## ZNF302 (Zinc finger protein 302) in Homo sapiens

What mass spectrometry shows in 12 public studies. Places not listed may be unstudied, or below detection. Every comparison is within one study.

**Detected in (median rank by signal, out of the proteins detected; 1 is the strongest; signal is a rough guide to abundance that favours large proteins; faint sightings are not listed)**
D283 Med cells; no. 5700 of 9600 (1 study)

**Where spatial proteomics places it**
nucleus; NCI-H1975 cells, NCI-H2009 cells, Flp-In 293 cells

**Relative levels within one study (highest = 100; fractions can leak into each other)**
MDA-MB-157 cells 100, HCC38 cells 78, BT-20 cells 72, CAL-51 cells 59, down to HCC1143 cells 50

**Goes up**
human Huh7 hepatoma cells | 10 mM FAC vs untreated | 1.7-fold (n=4)
human KOLF2.1J iPSCs differentiated into neurons in culture | day 3 of neuronal differentiation vs undifferentiated iPSCs | 2.7-fold (n=5)
human KOLF2.1J iPSCs differentiated into neurons in culture | day 10 of neuronal differentiation vs undifferentiated iPSCs | 2-fold (n=5)

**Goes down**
proliferative early-passage human IMR90 lung fibroblasts | DMAG-17 (3 days) vs untreated | quantified only in untreated (n=3)
human iPSC-derived cells carrying doxycycline-inducible NGN2, cultured feeder-free | day 7 of neuronal induction vs undifferentiated iPSCs | quantified only in iPSC (n=3)
human MDA-MB-231 breast cancer cells | WEHI-092 (6 h) vs DMSO | quantified only in control 6 h (n=5)
human SW1222 colorectal cancer cells | acidic pH 6.4 vs pH 7.4, both in hypoxia | 2-fold (n=3)
human VCaP prostate cancer cells after 2 days in hormone-deprived medium | 1 nM R1881 for 28 h vs DMSO | 1.8-fold (n=3)

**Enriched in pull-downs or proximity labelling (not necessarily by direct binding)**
GFP-Trap pull-downs from human HEK293 cells overexpressing EGFP-tagged constructs | EGFP-MAST1 truncation mast116 pull-down vs EGFP alone | quantified only in MAST1 trunc 116 (n=3)
GFP-Trap pull-downs from human HEK293 cells overexpressing EGFP-tagged constructs | EGFP-MAST1 truncation mast168 pull-down vs EGFP alone | quantified only in MAST1 trunc 168 (n=3)